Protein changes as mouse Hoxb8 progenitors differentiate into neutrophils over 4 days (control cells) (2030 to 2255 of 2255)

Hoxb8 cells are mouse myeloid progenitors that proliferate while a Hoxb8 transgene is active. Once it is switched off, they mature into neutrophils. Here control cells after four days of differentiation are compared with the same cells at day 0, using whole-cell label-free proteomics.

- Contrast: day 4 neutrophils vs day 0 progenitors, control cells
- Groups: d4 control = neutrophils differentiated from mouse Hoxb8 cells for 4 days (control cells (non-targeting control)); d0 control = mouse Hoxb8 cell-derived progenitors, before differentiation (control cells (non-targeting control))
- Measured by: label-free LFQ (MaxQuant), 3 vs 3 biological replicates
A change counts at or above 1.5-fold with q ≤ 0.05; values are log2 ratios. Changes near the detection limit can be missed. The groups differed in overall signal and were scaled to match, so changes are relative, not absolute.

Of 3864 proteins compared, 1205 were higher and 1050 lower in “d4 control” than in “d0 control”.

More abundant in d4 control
- Stx16 (Syntaxin-16): +0.8, 3/3 agree, q=0.005
- Bcl2l11 (Bcl-2-like protein 11): +0.8, 3/3 agree, q=0.02
- Tsg101 (Tumor susceptibility gene 101 protein): +0.8, 3/3 agree, q=0.001
- Aup1 (Lipid droplet-regulating VLDL assembly factor AUP1): +0.8, 3/3 agree, q=0.005
- Atp5f1a (ATP synthase F(1) complex subunit alpha, mitochondrial): +0.8, 3/3 agree, q=0.0004
- Fryl (FRY like transcription coactivator): +0.8, 3/3 agree, q=0.004
- Scamp2 (Secretory carrier-associated membrane protein 2): +0.8, 3/3 agree, q=0.007
- Slc28a2 (Sodium/nucleoside cotransporter 2): +0.8, 3/3 agree, q=0.002
- Smg1 (Serine/threonine-protein kinase SMG1): +0.8, 3/3 agree, q=0.006
- Asl (Argininosuccinate lyase): +0.8, 3/3 agree, q=0.003
- Pgls (6-phosphogluconolactonase): +0.8, 3/3 agree, q=0.0005
- Crk (Adapter molecule crk): +0.8, 3/3 agree, q=0.01
- Rps6ka5 (Ribosomal protein S6 kinase alpha-5): +0.8, 3/3 agree, q=0.002
- Tle3 (Transducin-like enhancer protein 3): +0.8, 3/3 agree, q=0.002
- H1-1 (Histone H1.1): +0.8, 3/3 agree, q=0.002
- Nisch (Nischarin): +0.8, 3/3 agree, q=0.0003
- Sec11c (Signal peptidase complex catalytic subunit SEC11C): +0.8, 3/3 agree, q=0.01
- Ripk1 (Receptor-interacting serine/threonine-protein kinase 1): +0.8, 3/3 agree, q=0.03
- Iah1 (Isoamyl acetate-hydrolyzing esterase 1 homolog): +0.8, 3/3 agree, q=0.02
- Shoc2 (Leucine-rich repeat protein SHOC-2): +0.8, 3/3 agree, q=0.02
- Plekha2 (Pleckstrin homology domain-containing family A member 2): +0.8, 3/3 agree, q=0.04
- Asap1 (Arf-GAP with SH3 domain, ANK repeat and PH domain-containing protein 1): +0.8, 3/3 agree, q=0.0006
- Fhl3 (Four and a half LIM domains protein 3): +0.8, 3/3 agree, q=0.0008
- Ap2m1 (AP-2 complex subunit mu): +0.8, 3/3 agree, q=0.001
- Vps36 (Vacuolar protein-sorting-associated protein 36): +0.8, 3/3 agree, q=0.003
- Capza1 (F-actin-capping protein subunit alpha-1): +0.8, 3/3 agree, q=0.0003
- Sub1 (Activated RNA polymerase II transcriptional coactivator p15): +0.8, 3/3 agree, q=0.0002
- Stam (Signal transducing adapter molecule 1): +0.8, 2/2 agree, q=0.008
- Lemd3 (Inner nuclear membrane protein Man1): +0.8, 3/3 agree, q=0.005
- Ogdh (2-oxoglutarate dehydrogenase complex component E1): +0.8, 3/3 agree, q=0.0006
- Snap29 (Synaptosomal-associated protein 29): +0.8, 3/3 agree, q=0.003
- Sec11a (Signal peptidase complex catalytic subunit SEC11A): +0.8, 3/3 agree, q=0.003
- Ccz1 (Vacuolar fusion protein CCZ1 homolog): +0.7, 3/3 agree, q=0.01
- Mon2 (Protein MON2 homolog): +0.7, 3/3 agree, q=0.002
- D17h6s53e (Uncharacterized protein C6orf47 homolog): +0.7, 3/3 agree, q=0.004
- Vamp8 (Vesicle-associated membrane protein 8): +0.7, 3/3 agree, q=0.001
- Atp6ap1 (V-type proton ATPase subunit S1): +0.7, 3/3 agree, q=0.004
- Epn1 (Epsin-1): +0.7, 2/2 agree, q=0.03
- Clta (Clathrin light chain A): +0.7, 3/3 agree, q=0.005
- F13a1 (Coagulation factor XIII A chain): +0.7, 3/3 agree, q=0.0002
- Opa3 (Optic atrophy 3 protein homolog): +0.7, 2/2 agree, q=0.003
- Pla2g15 (Lysosomal phospholipase A and acyltransferase): +0.7, 3/3 agree, q=0.003
- Iap (IgE-binding protein): +0.7, 3/3 agree, q=0.02
- Rer1 (Protein RER1): +0.7, 3/3 agree, q=0.0009
- Nek9 (Serine/threonine-protein kinase Nek9): +0.7, 3/3 agree, q=0.001
- Cers5 (Ceramide synthase 5): +0.7, 3/3 agree, q=0.005
- Rps6ka3 (Ribosomal protein S6 kinase alpha-3): +0.7, 3/3 agree, q=0.001
- Gak (Cyclin-G-associated kinase): +0.7, 3/3 agree, q=0.006
- Psd4 (PH and SEC7 domain-containing protein 4): +0.7, 3/3 agree, q=0.005
- Ranbp9 (Ran-binding protein 9): +0.7, 3/3 agree, q=0.007
- Aspscr1 (Tether containing UBX domain for GLUT4): +0.7, 3/3 agree, q=0.03
- Dlst (Dihydrolipoyllysine-residue succinyltransferase component of 2-oxoglutarate dehydrogenase complex, mitochondrial): +0.7, 3/3 agree, q=0.003
- Lpcat1 (Lysophosphatidylcholine acyltransferase 1): +0.7, 3/3 agree, q=0.009
- Lactb (Serine beta-lactamase-like protein LACTB, mitochondrial): +0.7, 3/3 agree, q=0.007
- Atp5f1c (ATP synthase F(1) complex subunit gamma, mitochondrial): +0.7, 3/3 agree, q=0.003
- Hp1bp3 (Heterochromatin protein 1-binding protein 3): +0.7, 3/3 agree, q=0.0004
- Tgoln1/Tgoln2 (Trans-Golgi network integral membrane protein 1): +0.7, 3/3 agree, q=0.004
- Atp6v1f (V-type proton ATPase subunit F): +0.7, 3/3 agree, q=0.001
- Lxn (Latexin): +0.7, 2/2 agree, q=0.03
- Rab18 (Ras-related protein Rab-18): +0.7, 3/3 agree, q=0.0004
- Tbcel (Tubulin-specific chaperone cofactor E-like protein): +0.7, 3/3 agree, q=0.007
- Rab9a (Ras-related protein Rab-9A): +0.7, 3/3 agree, q=0.001
- Nudt2 (Bis(5'-nucleosyl)-tetraphosphatase [asymmetrical]): +0.7, 3/3 agree, q=0.003
- Mapkapk3 (MAP kinase-activated protein kinase 3): +0.7, 3/3 agree, q=0.002
- Cyb5a (Cytochrome b5): +0.7, 3/3 agree, q=0.002
- Plcg2 (1-phosphatidylinositol 4,5-bisphosphate phosphodiesterase gamma-2): +0.7, 3/3 agree, q=0.0008
- Scarb2 (Lysosome membrane protein 2): +0.7, 3/3 agree, q=0.008
- Crot (Peroxisomal carnitine O-octanoyltransferase): +0.7, 3/3 agree, q=0.03
- Ppp1r9b (Neurabin-2): +0.7, 3/3 agree, q=0.002
- Mob2 (MOB kinase activator 2): +0.7, 3/3 agree, q=0.002
- Actr10 (Actin-related protein 10): +0.7, 3/3 agree, q=0.02
- Vps41 (Vacuolar protein sorting-associated protein 41 homolog): +0.7, 3/3 agree, q=0.02
- Ankzf1 (tRNA endonuclease ANKZF1): +0.7, 2/2 agree, q=0.05
- Plcb2 (1-phosphatidylinositol 4,5-bisphosphate phosphodiesterase beta-2): +0.7, 3/3 agree, q=0.0006
- Grb2 (Growth factor receptor-bound protein 2): +0.7, 3/3 agree, q=0.0006
- Csk (Tyrosine-protein kinase CSK): +0.7, 3/3 agree, q=0.002
- Slc25a3 (Solute carrier family 25 member 3): +0.7, 3/3 agree, q=0.0009
- Atp5f1b (ATP synthase F(1) complex catalytic subunit beta, mitochondrial): +0.7, 3/3 agree, q=0.003
- Syap1 (Synapse-associated protein 1): +0.7, 3/3 agree, q=0.002
- Kif21b (Kinesin-like protein KIF21B): +0.7, 3/3 agree, q=0.004
- Stam2 (Signal transducing adapter molecule 2): +0.7, 3/3 agree, q=0.003
- Ccdc93 (Coiled-coil domain-containing protein 93): +0.7, 3/3 agree, q=0.002
- Tpm4 (Tropomyosin alpha-4 chain): +0.7, 3/3 agree, q=0.006
- Gapvd1 (GTPase-activating protein and VPS9 domain-containing protein 1): +0.7, 3/3 agree, q=0.001
- Emc1 (ER membrane protein complex subunit 1): +0.7, 3/3 agree, q=0.004
- Vps18 (Vacuolar protein sorting-associated protein 18 homolog): +0.7, 3/3 agree, q=0.003
- Calm3/Calm2/Calm1 (Calmodulin-3): +0.7, 3/3 agree, q=0.01
- Ndel1 (Nuclear distribution protein nudE-like 1): +0.7, 3/3 agree, q=0.01
- Wasf2 (Actin-binding protein WASF2): +0.7, 3/3 agree, q=0.001
- Chp1 (Calcineurin B homologous protein 1): +0.7, 3/3 agree, q=0.03
- Crkl (Crk-like protein): +0.7, 3/3 agree, q=0.009
- Vac14 (Protein VAC14 homolog): +0.7, 3/3 agree, q=0.001
- Hibch (3-hydroxyisobutyryl-CoA hydrolase, mitochondrial): +0.7, 3/3 agree, q=0.005
- Pgs1 (CDP-diacylglycerol--glycerol-3-phosphate 3-phosphatidyltransferase, mitochondrial): +0.7, 2/2 agree, q=0.05
- Tmed5 (Transmembrane emp24 domain-containing protein 5): +0.7, 3/3 agree, q=0.002
- Vps4b (Vacuolar protein sorting-associated protein 4B): +0.7, 3/3 agree, q=0.0004
- Ep300 (Histone acetyltransferase p300): +0.7, 3/3 agree, q=0.008
- Arl6ip5 (PRA1 family protein 3): +0.7, 3/3 agree, q=0.0004
- Cul3 (Cullin-3): +0.7, 3/3 agree, q=0.002
- Dpp9 (Dipeptidyl peptidase 9): +0.7, 3/3 agree, q=0.004
- Cs (Citrate synthase, mitochondrial): +0.7, 3/3 agree, q=0.0004
- Uap1l1 (UDP-N-acetylhexosamine pyrophosphorylase-like protein 1): +0.7, 3/3 agree, q=0.0003
- Akt1 (RAC-alpha serine/threonine-protein kinase): +0.7, 3/3 agree, q=0.01
- Mtpn (Myotrophin): +0.7, 3/3 agree, q=0.007
- Mtmr6 (Phosphatidylinositol-3,5-bisphosphate 3-phosphatase MTMR6): +0.7, 3/3 agree, q=0.009
- Ate1 (Arginyl-tRNA--protein transferase 1): +0.7, 3/3 agree, q=0.008
- Sting1 (Stimulator of interferon genes protein): +0.7, 3/3 agree, q=0.004
- Rps27a (Ubiquitin-ribosomal protein eS31 fusion protein): +0.7, 3/3 agree, q=0.004
- Nnt (NAD(P) transhydrogenase, mitochondrial): +0.7, 3/3 agree, q=0.006
- Brox (BRO1 domain-containing protein BROX): +0.6, 3/3 agree, q=0.009
- Rin3 (Ras and Rab interactor 3): +0.6, 3/3 agree, q=0.007
- Lamtor5 (Ragulator complex protein LAMTOR5): +0.6, 3/3 agree, q=0.002
- Copb1 (Coatomer subunit beta): +0.6, 3/3 agree, q=0.001
- Hsdl2 (Hydroxysteroid dehydrogenase-like protein 2): +0.6, 3/3 agree, q=0.005
- Hnrnpul2 (Heterogeneous nuclear ribonucleoprotein U-like protein 2): +0.6, 3/3 agree, q=0.0005
- Vps25 (Vacuolar protein-sorting-associated protein 25): +0.6, 3/3 agree, q=0.009
- Spcs3 (Signal peptidase complex subunit 3): +0.6, 3/3 agree, q=0.008
- Itgav (Integrin alpha-V): +0.6, 3/3 agree, q=0.003
- Ago2 (Protein argonaute-2): +0.6, 3/3 agree, q=0.002
- Map2k3 (Dual specificity mitogen-activated protein kinase kinase 3): +0.6, 3/3 agree, q=0.003
- Eea1 (Early endosome antigen 1): +0.6, 3/3 agree, q=0.03
- Apeh (Acylamino-acid-releasing enzyme): +0.6, 3/3 agree, q=0.001
- Oxr1 (Oxidation resistance protein 1): +0.6, 3/3 agree, q=0.04
- Ufl1 (E3 UFM1-protein ligase 1): +0.6, 3/3 agree, q=0.03
- Cyb5r3 (NADH-cytochrome b5 reductase 3): +0.6, 3/3 agree, q=0.006
- Ergic2 (Endoplasmic reticulum-Golgi intermediate compartment protein 2): +0.6, 3/3 agree, q=0.007
- Kcnab2 (Voltage-gated potassium channel subunit beta-2): +0.6, 3/3 agree, q=0.002
- Golph3 (Golgi phosphoprotein 3): +0.6, 3/3 agree, q=0.02
- Stat3 (Signal transducer and activator of transcription 3): +0.6, 3/3 agree, q=0.001
- Arhgef18 (Rho guanine nucleotide exchange factor 18): +0.6, 3/3 agree, q=0.007
- H2az2/H2az1 (Histone H2A.V): +0.6, 3/3 agree, q=0.003
- Taf5 (Transcription initiation factor TFIID subunit 5): +0.6, 3/3 agree, q=0.01
- Mapk14 (Mitogen-activated protein kinase 14): +0.6, 3/3 agree, q=0.0005
- Tmx1 (Thioredoxin-related transmembrane protein 1): +0.6, 3/3 agree, q=0.0006
- Man2c1 (Alpha-mannosidase 2C1): +0.6, 3/3 agree, q=0.03
- Wdfy1 (WD repeat and FYVE domain-containing protein 1): +0.6, 3/3 agree, q=0.006
- Tbc1d17 (TBC1 domain family member 17): +0.6, 3/3 agree, q=0.04
- Vta1 (Vacuolar protein sorting-associated protein VTA1 homolog): +0.6, 3/3 agree, q=0.003
- Stk26 (Serine/threonine-protein kinase 26): +0.6, 3/3 agree, q=0.001
- Runx1 (Runt-related transcription factor 1): +0.6, 3/3 agree, q=0.01
- Utrn (Utrophin): +0.6, 3/3 agree, q=0.003
- Akap8l (A-kinase anchor protein 8-like): +0.6, 2/2 agree, q=0.03
- Psmd10 (26S proteasome non-ATPase regulatory subunit 10): +0.6, 3/3 agree, q=0.01
- Wnk1 (Serine/threonine-protein kinase WNK1): +0.6, 3/3 agree, q=0.003
- Copb2 (Coatomer subunit beta'): +0.6, 3/3 agree, q=0.002
- Ppp4r1 (Serine/threonine-protein phosphatase 4 regulatory subunit 1): +0.6, 3/3 agree, q=0.03
- Taok3 (Serine/threonine-protein kinase TAO3): +0.6, 3/3 agree, q=0.002
- Thap11 (THAP domain-containing protein 11): +0.6, 3/3 agree, q=0.03
- Stk3 (Serine/threonine-protein kinase 3): +0.6, 3/3 agree, q=0.01
- Hnrnpll (Heterogeneous nuclear ribonucleoprotein L-like): +0.6, 3/3 agree, q=0.004
- Nup160 (Nuclear pore complex protein Nup160): +0.6, 3/3 agree, q=0.001
- Naxd (ATP-dependent (S)-NAD(P)H-hydrate dehydratase): +0.6, 3/3 agree, q=0.001
- Nrdc (Nardilysin): +0.6, 3/3 agree, q=0.01
- Ube2j1 (Ubiquitin-conjugating enzyme E2 J1): +0.6, 3/3 agree, q=0.01
- Uba5 (Ubiquitin-like modifier-activating enzyme 5): +0.6, 2/2 agree, q=0.01
- Ppp1r12c (Protein phosphatase 1 regulatory subunit 12C): +0.6, 3/3 agree, q=0.04
- Purb (Transcriptional regulator protein Pur-beta): +0.6, 3/3 agree, q=0.007
- Tmed7 (Transmembrane emp24 domain-containing protein 7): +0.6, 3/3 agree, q=0.02
- Slc35b2 (Adenosine 3'-phospho 5'-phosphosulfate transporter 1): +0.6, 3/3 agree, q=0.02
- Gfus (GDP-L-fucose synthase): +0.6, 3/3 agree, q=0.002
- Tpd52l2 (Tumor protein D54): +0.6, 3/3 agree, q=0.009
- Bri3bp (BRI3-binding protein): +0.6, 3/3 agree, q=0.005
- Cers2 (Ceramide synthase 2): +0.6, 3/3 agree, q=0.01
- Rasal3 (RAS protein activator like-3): +0.6, 3/3 agree, q=0.02
- Dld (Dihydrolipoyl dehydrogenase, mitochondrial): +0.6, 3/3 agree, q=0.02
- Tpm3 (Tropomyosin 3, gamma): +0.6, 3/3 agree, q=0.002
- Ap2b1 (AP-2 complex subunit beta): +0.6, 3/3 agree, q=0.002
- Pacsin2 (Protein kinase C and casein kinase substrate in neurons protein 2): +0.6, 3/3 agree, q=0.004
- Tap1 (Antigen peptide transporter 1): +0.6, 3/3 agree, q=0.002
- Ubxn4 (UBX domain-containing protein 4): +0.6, 3/3 agree, q=0.01
- Gdi2 (Rab GDP dissociation inhibitor beta): +0.6, 3/3 agree, q=0.003
- Ppp6r1 (Serine/threonine-protein phosphatase 6 regulatory subunit 1): +0.6, 3/3 agree, q=0.03
- Pgam1 (Phosphoglycerate mutase 1): +0.6, 3/3 agree, q=0.001
- Baz2a (Bromodomain adjacent to zinc finger domain protein 2A): +0.6, 3/3 agree, q=0.02
- Manba (Beta-mannosidase): +0.6, 3/3 agree, q=0.002
- Plxnc1 (Plexin-C1): +0.6, 3/3 agree, q=0.02
- Nomo1 (BOS complex subunit NOMO1): +0.6, 3/3 agree, q=0.002
- Txndc17 (Thioredoxin domain-containing protein 17): +0.6, 2/2 agree, q=0.03
- Rab3gap2 (Rab3 GTPase-activating protein non-catalytic subunit): +0.6, 3/3 agree, q=0.006

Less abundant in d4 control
- Cggbp1 (CGG triplet repeat-binding protein 1): -0.6, 3/3 agree, q=0.0009
- Atxn2l (Ataxin-2-like protein): -0.6, 3/3 agree, q=0.006
- Dicer1 (Endoribonuclease Dicer): -0.6, 3/3 agree, q=0.01
- Dars2 (Aspartate--tRNA ligase, mitochondrial): -0.6, 2/2 agree, q=0.01
- Eif3e (Eukaryotic translation initiation factor 3 subunit E): -0.6, 3/3 agree, q=0.002
- Lap3 (Cytosol aminopeptidase): -0.6, 3/3 agree, q=0.001
- Fdxr (NADPH:adrenodoxin oxidoreductase, mitochondrial): -0.6, 3/3 agree, q=0.02
- Tmem59 (Transmembrane protein 59): -0.6, 3/3 agree, q=0.02
- Endod1 (Endonuclease domain-containing 1 protein): -0.6, 3/3 agree, q=0.008
- Mcat (Malonyl-CoA-acyl carrier protein transacylase, mitochondrial): -0.6, 2/2 agree, q=0.05
- Srsf7 (Serine/arginine-rich splicing factor 7): -0.6, 3/3 agree, q=0.01
- Acp1 (Low molecular weight phosphotyrosine protein phosphatase): -0.6, 3/3 agree, q=0.009
- Cox20 (Cytochrome c oxidase assembly protein COX20, mitochondrial): -0.6, 2/2 agree, q=0.05
- Tars1 (Threonine--tRNA ligase 1, cytoplasmic): -0.6, 3/3 agree, q=0.0009
- Cpsf6 (Cleavage and polyadenylation specificity factor subunit 6): -0.6, 3/3 agree, q=0.002
- Rpl21 (Large ribosomal subunit protein eL21): -0.6, 3/3 agree, q=0.004
- Eif3m (Eukaryotic translation initiation factor 3 subunit M): -0.6, 3/3 agree, q=0.004
- Snrpa1 (U2 small nuclear ribonucleoprotein A'): -0.6, 3/3 agree, q=0.005
- Nup88 (Nuclear pore complex protein Nup88): -0.6, 3/3 agree, q=0.006
- Ndufs8 (NADH dehydrogenase [ubiquinone] iron-sulfur protein 8, mitochondrial): -0.6, 3/3 agree, q=0.005
- Armc10 (Armadillo repeat-containing protein 10): -0.6, 3/3 agree, q=0.003
- Mat2b (Methionine adenosyltransferase 2 subunit beta): -0.6, 3/3 agree, q=0.0009
- Mrpl44 (Large ribosomal subunit protein mL44): -0.6, 3/3 agree, q=0.01
- Oxct1 (Succinyl-CoA:3-ketoacid coenzyme A transferase 1, mitochondrial): -0.6, 3/3 agree, q=0.003
- Chd1 (Chromodomain-helicase-DNA-binding protein 1): -0.6, 3/3 agree, q=0.01
- Uqcc2 (Ubiquinol-cytochrome c reductase complex assembly factor 2): -0.6, 3/3 agree, q=0.005
- Prpf19 (Pre-mRNA-processing factor 19): -0.6, 3/3 agree, q=0.001
- Snrnp40 (U5 small nuclear ribonucleoprotein 40 kDa protein): -0.6, 3/3 agree, q=0.003
- Ik (Protein Red): -0.6, 3/3 agree, q=0.003
- Snrnp70 (U1 small nuclear ribonucleoprotein 70 kDa): -0.6, 3/3 agree, q=0.001
- Ptgr3 (Prostaglandin reductase-3): -0.6, 3/3 agree, q=0.01
- Mrpl9 (Large ribosomal subunit protein bL9m): -0.6, 3/3 agree, q=0.03
- Kgd4 (Alpha-ketoglutarate dehydrogenase component 4): -0.6, 3/3 agree, q=0.002
- Hdgfl2 (Hepatoma-derived growth factor-related protein 2): -0.6, 3/3 agree, q=0.01
- Gsto1 (Glutathione S-transferase omega-1): -0.6, 3/3 agree, q=0.006
- Mrpl23 (Large ribosomal subunit protein uL23m): -0.6, 2/2 agree, q=0.02
- Psmd4 (26S proteasome non-ATPase regulatory subunit 4): -0.6, 3/3 agree, q=0.002
- Hnrnph1 (Heterogeneous nuclear ribonucleoprotein H): -0.6, 3/3 agree, q=0.001
- Ddx31 (ATP-dependent DNA helicase DDX31): -0.6, 2/2 agree, q=0.02
- Ciao2a (Cytosolic iron-sulfur assembly component 2A): -0.6, 3/3 agree, q=0.007
- Rpl3 (Large ribosomal subunit protein uL3): -0.6, 3/3 agree, q=0.003
- Ndufs1 (NADH-ubiquinone oxidoreductase 75 kDa subunit, mitochondrial): -0.6, 3/3 agree, q=0.03
- Igbp1 (Immunoglobulin-binding protein 1): -0.6, 3/3 agree, q=0.008
- Hcfc1 (Host cell factor 1): -0.6, 3/3 agree, q=0.005
- Ddx50 (ATP-dependent RNA helicase DDX50): -0.6, 2/2 agree, q=0.03
- Dnajc11 (DnaJ homolog subfamily C member 11): -0.6, 3/3 agree, q=0.008
- Smarcb1 (SWI/SNF-related matrix-associated actin-dependent regulator of chromatin subfamily B member 1): -0.6, 3/3 agree, q=0.002